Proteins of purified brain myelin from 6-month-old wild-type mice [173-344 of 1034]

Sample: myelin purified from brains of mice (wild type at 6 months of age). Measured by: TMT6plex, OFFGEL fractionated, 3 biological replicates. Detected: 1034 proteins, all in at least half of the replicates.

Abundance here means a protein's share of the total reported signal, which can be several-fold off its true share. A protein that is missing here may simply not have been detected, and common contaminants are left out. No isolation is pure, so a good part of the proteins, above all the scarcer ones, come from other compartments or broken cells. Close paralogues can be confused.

| rank | gene | protein id | share (%) | annotated in |
| --- | --- | --- | --- | --- |
| 173 | Pfkm | P47857 | 0.14 | cytoplasm and cell projection |
| 174 | Ncam2 | O35136 | 0.14 | cell membrane |
| 175 | Atp5f1c | Q91VR2 | 0.14 | mitochondrion |
| 176 | Csrp1 | P97315 | 0.14 | nucleus |
| 177 | Eef1a1 | P10126 | 0.14 | cytoplasm and nucleus |
| 178 | Arf1/Arf3/Arf2 | P84078 | 0.14 | Golgi and synapse |
| 179 | Tubb4a | Q9D6F9 | 0.14 | cytoplasm and cytoskeleton |
| 180 | Opcml | Q6DFY2 | 0.14 |  |
| 181 | Kcnab2 | E0CXZ9 | 0.14 |  |
| 182 | Ly6h | Q9WUC3 | 0.14 | cell membrane |
| 183 | Hsd17b11 | Q9EQ06 | 0.14 | endoplasmic reticulum and lipid droplet |
| 184 | Nefh | P19246 | 0.14 | cytoplasm and cytoskeleton |
| 185 | Abcb9 | Q9JJ59 | 0.14 | lysosome |
| 186 | Gltp | Q9JL62 | 0.14 | cytoplasm |
| 187 | Mpp2 | Q9WV34 | 0.14 | cell projection and dendrite |
| 188 | Ndufa4 | Q62425 | 0.14 | mitochondrion |
| 189 | Srcin1 | Q9QWI6 | 0.13 | cytoplasm and cytoskeleton |
| 190 | Atp2b1 | G5E829 | 0.13 | cell membrane and basolateral cell membrane |
| 191 | Hcn2 | O88703 | 0.13 | cell membrane |
| 192 | Atp6v1c1 | Q9Z1G3 | 0.13 | cytoplasmic vesicle and secretory vesicle |
| 193 | Hmox2 | O70252 | 0.13 | microsome membrane and endoplasmic reticulum |
| 194 | Syt1 | P46096 | 0.13 | cytoplasmic vesicle and secretory vesicle membrane |
| 195 | Myadm | O35682 | 0.13 | membrane |
| 196 | Rab18 | P35293 | 0.13 | endoplasmic reticulum and Golgi |
| 197 | Rab11b/Rab11a | P46638 | 0.13 | recycling endosome membrane and cytoplasmic vesicle |
| 198 | Dynll2 | Q9D0M5 | 0.13 | cytoplasm and cytoskeleton |
| 199 | Diras2 | Q5PR73 | 0.13 | cell membrane |
| 200 | Vdac3 | Q60931 | 0.13 | mitochondrion and membrane |
| 201 | Slk | O54988 | 0.13 | cytoplasm |
| 202 | Padi2 | Q08642 | 0.12 | cytoplasm |
| 203 | Sncb | Q91ZZ3 | 0.12 | cytoplasm |
| 204 | Tkt | P40142 | 0.12 |  |
| 205 | Idh3b | Q91VA7 | 0.12 |  |
| 206 | Echs1 | Q8BH95 | 0.12 | mitochondrion |
| 207 | Gap43 | P06837 | 0.12 | cell membrane and cell projection |
| 208 | Atp5po | Q9DB20 | 0.12 | mitochondrion |
| 209 | Slc25a12 | Q8BH59 | 0.12 | mitochondrion |
| 210 | Sbds | P70122 | 0.12 | cytoplasm and nucleus |
| 211 | Ubb/Ubc/Uba52/… | P0CG49 | 0.12 | cytoplasm and nucleus |
| 212 | Ap2m1 | P84091 | 0.12 | cell membrane and membrane |
| 213 | Palm | Q9Z0P4 | 0.12 | cell membrane and cell projection |
| 214 | Nme2 | Q01768 | 0.12 | cytoplasm and cell projection |
| 215 | Septin2 | P42208 | 0.12 | cytoplasm and cytoskeleton |
| 216 | Cryab | P23927 | 0.12 | cytoplasm and cytosol |
| 217 | Slc3a2 | P10852 | 0.12 | apical cell membrane and cell membrane |
| 218 | Atp5pb | Q9CQQ7 | 0.12 | mitochondrion |
| 219 | Canx | P35564 | 0.12 | endoplasmic reticulum and mitochondrion |
| 220 | Arf6 | P62331 | 0.12 | cytoplasm and cytosol |
| 221 | Dpp6 | Q9Z218 | 0.12 | cell membrane |
| 222 | Atp6v1b2 | P62814 | 0.12 | apical cell membrane and melanosome |
| 223 | Dlat | Q8BMF4 | 0.12 | mitochondrion |
| 224 | Prrt2 | E9PUL5 | 0.11 | cell membrane and presynaptic cell membrane |
| 225 | Cdk5 | P49615 | 0.11 | nucleus and cytoplasm |
| 226 | Plcb4 | Q91UZ1 | 0.11 |  |
| 227 | Flot2 | Q60634 | 0.11 | cell membrane and membrane |
| 228 | Mpz | P27573 | 0.11 | cell membrane |
| 229 | Uqcrc2 | Q9DB77 | 0.11 | mitochondrion |
| 230 | Dock9 | Q8BIK4 | 0.11 | endomembrane system |
| 231 | Myo6 | Q64331 | 0.11 | Golgi and nucleus |
| 232 | Actr1a | P61164 | 0.11 | cytoplasm and cytoskeleton |
| 233 | Stmn4 | P63042 | 0.11 | Golgi and cell projection |
| 234 | Pdha1 | P35486 | 0.11 | mitochondrion |
| 235 | Auh | Q9JLZ3 | 0.11 | mitochondrion |
| 236 | Hk1 | P17710 | 0.11 | mitochondrion and cytoplasm |
| 237 | Ywhaz | P63101 | 0.11 | cytoplasm and melanosome |
| 238 | Ermn | Q5EBJ4 | 0.11 | cytoplasm and cytoskeleton |
| 239 | Immt | Q8CAQ8 | 0.11 | mitochondrion |
| 240 | Ptprd | Q64487 | 0.11 | membrane |
| 241 | Omg | Q63912 | 0.11 | cell membrane |
| 242 | Vat1 | Q62465 | 0.11 | cytoplasm and mitochondrion |
| 243 | Ckb | Q04447 | 0.11 | cytoplasm and cytosol |
| 244 | Aldoc | P05063 | 0.11 |  |
| 245 | Rab8b | P61028 | 0.11 | cell membrane and cytoplasmic vesicle |
| 246 | Tomm70 | Q9CZW5 | 0.11 | mitochondrion |
| 247 | Sccpdh | Q8R127 | 0.1 |  |
| 248 | Tubb2a/Tubb2b | Q7TMM9 | 0.1 | cytoplasm and cytoskeleton |
| 249 | Alb | P07724 | 0.1 | secreted |
| 250 | Rftn1 | Q6A0D4 | 0.1 | cell membrane and cytoplasm |
| 251 | Rab31 | Q921E2 | 0.1 | early endosome and Golgi |
| 252 | Myl6 | Q60605 | 0.1 |  |
| 253 | Gdi1 | P50396 | 0.1 | cytoplasm and Golgi |
| 254 | Capn5 | O08688 | 0.1 |  |
| 255 | Acot13 | Q9CQR4 | 0.1 | cytoplasm and cytosol |
| 256 | Erbin | Q80TH2 | 0.1 | cell junction and hemidesmosome |
| 257 | Mobp | Q9D2P8 | 0.1 | cytoplasm and perinuclear region |
| 258 | Dlg1 | Q811D0 | 0.1 | cell membrane and basolateral cell membrane |
| 259 | Chmp1b2 | Q9CQD4 | 0.1 | cytoplasm and cytosol |
| 260 | Thy1 | P01831 | 0.1 | cell membrane |
| 261 | Cox6b1 | P56391 | 0.1 | mitochondrion |
| 262 | Pip4k2a | O70172 | 0.099 | cell membrane and nucleus |
| 263 | Rab35 | Q6PHN9 | 0.098 | cell membrane and membrane |
| 264 | Cs | Q9CZU6 | 0.098 | mitochondrion |
| 265 | Rras2 | P62071 | 0.097 | cell membrane and Golgi |
| 266 | Vapb | Q9QY76 | 0.097 | endoplasmic reticulum |
| 267 | Aco2 | Q99KI0 | 0.097 | mitochondrion |
| 268 | Sucla2 | Q9Z2I9 | 0.096 | mitochondrion |
| 269 | Gpi | P06745 | 0.095 | cytoplasm and secreted |
| 270 | Plekhb1 | Q9QYE9 | 0.094 | membrane and cytoplasm |
| 271 | Ckmt1 | P30275 | 0.093 | mitochondrion |
| 272 | Atp2a2 | O55143 | 0.093 | endoplasmic reticulum and sarcoplasmic reticulum membrane |
| 273 | Ldhb | P16125 | 0.093 | cytoplasm and mitochondrion |
| 274 | Slc2a3 | P32037 | 0.093 | cell membrane and perikaryon |
| 275 | Snap91 | Q61548 | 0.092 | cell membrane and membrane |
| 276 | Gna11 | P21278 | 0.091 | cell membrane and cytoplasm |
| 277 | Tubb3 | Q9ERD7 | 0.091 | cytoplasm and cytoskeleton |
| 278 | Stmn1 | P54227 | 0.091 | cytoplasm and cytoskeleton |
| 279 | Them4 | Q3UUI3 | 0.09 | cell membrane and cell projection |
| 280 | Pdhb | Q9D051 | 0.09 | mitochondrion |
| 281 | Dock10 | Q8BZN6 | 0.09 | nucleus and cytoplasm |
| 282 | Pde8a | O88502 | 0.089 |  |
| 283 | Slc25a3 | Q8VEM8 | 0.089 | mitochondrion |
| 284 | Atp6v1e1/Atp6v1e2 | P50518 | 0.089 | apical cell membrane and cytoplasmic vesicle |
| 285 | Hspe1 | Q64433 | 0.089 | mitochondrion |
| 286 | Nipsnap1 | O55125 | 0.088 | mitochondrion |
| 287 | Dip2b | Q3UH60 | 0.088 | cell projection and dendrite |
| 288 | Qdpr | Q8BVI4 | 0.088 |  |
| 289 | Vcp | Q01853 | 0.088 | cytoplasm and cytosol |
| 290 | Ndufs8 | Q8K3J1 | 0.087 | mitochondrion |
| 291 | Phldb1 | Q6PDH0 | 0.086 |  |
| 292 | Pfn2 | Q9JJV2 | 0.086 | cytoplasm and cytoskeleton |
| 293 | Septin5 | Q9Z2Q6 | 0.086 | cytoplasm and cytoskeleton |
| 294 | Phb2 | O35129 | 0.086 | mitochondrion and cytoplasm |
| 295 | Elmo1 | Q8BPU7 | 0.086 | cytoplasm and cell membrane |
| 296 | Ppif | Q99KR7 | 0.086 | mitochondrion |
| 297 | Cacna2d1 | O08532 | 0.085 | membrane and cell membrane |
| 298 | Idh3a | Q9D6R2 | 0.085 | mitochondrion |
| 299 | Asah1 | Q9WV54 | 0.083 | lysosome and secreted |
| 300 | Sfxn3 | Q91V61 | 0.083 | mitochondrion |
| 301 | Hsp90aa1 | P07901 | 0.082 | nucleus and cytoplasm |
| 302 | Ak1 | Q9R0Y5 | 0.082 | cytoplasm |
| 303 | Chchd3 | Q9CRB9 | 0.082 | mitochondrion and cytoplasm |
| 304 | Adam10 | O35598 | 0.081 | cell membrane and Golgi |
| 305 | Lancl1 | O89112 | 0.081 | cytoplasm and cell membrane |
| 306 | Itpr1 | P11881 | 0.081 | endoplasmic reticulum and cytoplasmic vesicle |
| 307 | Gstm1 | P10649 | 0.081 | cytoplasm |
| 308 | Slc6a11 | P31650 | 0.08 | cell membrane |
| 309 | Atp6v1a | P50516 | 0.08 | cytoplasm and cytosol |
| 310 | Iqsec1 | Q8R0S2 | 0.08 | cytoplasm and nucleus |
| 311 | Kras | P32883 | 0.079 | cell membrane and endomembrane system |
| 312 | Gnb4 | P29387 | 0.079 |  |
| 313 | Acat1 | Q8QZT1 | 0.079 | mitochondrion |
| 314 | Mtco2 | P00405 | 0.079 | mitochondrion |
| 315 | Calb2 | Q08331 | 0.079 | synapse and cell projection |
| 316 | Ca14 | Q9WVT6 | 0.079 | membrane |
| 317 | Phb1 | P67778 | 0.079 | mitochondrion and nucleus |
| 318 | Gstp1/Gstp2 | P19157 | 0.079 | cytoplasm and mitochondrion |
| 319 | Atp2b3 | Q8C048 | 0.078 |  |
| 320 | Cox4i1 | P19783 | 0.078 | mitochondrion |
| 321 | Slc2a1 | P17809 | 0.078 | cell membrane and photoreceptor inner segment |
| 322 | Ca2 | P00920 | 0.078 | cytoplasm and cell membrane |
| 323 | Myh10 | Q61879 | 0.078 | cell projection and lamellipodium |
| 324 | Bcap31 | Q61335 | 0.078 | endoplasmic reticulum |
| 325 | Amph | Q7TQF7 | 0.077 | cytoplasmic vesicle and secretory vesicle |
| 326 | Slc44a2 | Q8BY89 | 0.077 | cell membrane and mitochondrion |
| 327 | Rap2b | P61226 | 0.077 | recycling endosome membrane |
| 328 | Sbf1 | Q6ZPE2 | 0.077 | cytoplasm and perinuclear region |
| 329 | Stx4 | P70452 | 0.077 | cell membrane and cell projection |
| 330 | Cox5b | P19536 | 0.076 | mitochondrion |
| 331 | Pdia3 | P27773 | 0.076 | endoplasmic reticulum and melanosome |
| 332 | Folh1 | O35409 | 0.076 | cell membrane |
| 333 | Cadm4 | Q8R464 | 0.076 | membrane |
| 334 | Slc8a1 | P70414 | 0.075 | cell membrane |
| 335 | Ist1 | Q9CX00 | 0.075 | cytoplasmic vesicle and cytoplasm |
| 336 | Atp5if1 | O35143 | 0.075 | mitochondrion |
| 337 | Hspd1 | P63038 | 0.075 | mitochondrion |
| 338 | Gnaz | O70443 | 0.075 | membrane |
| 339 | Ndufv1 | Q91YT0 | 0.075 | mitochondrion |
| 340 | Tcerg1 | Q8CGF7 | 0.075 | nucleus |
| 341 | Tspan2 | Q922J6 | 0.074 | membrane |
| 342 | Tufm | Q8BFR5 | 0.074 | mitochondrion |
| 343 | Pgk1 | P09411 | 0.074 | cytoplasm and cytosol |
| 344 | Aida | Q8C4Q6 | 0.073 |  |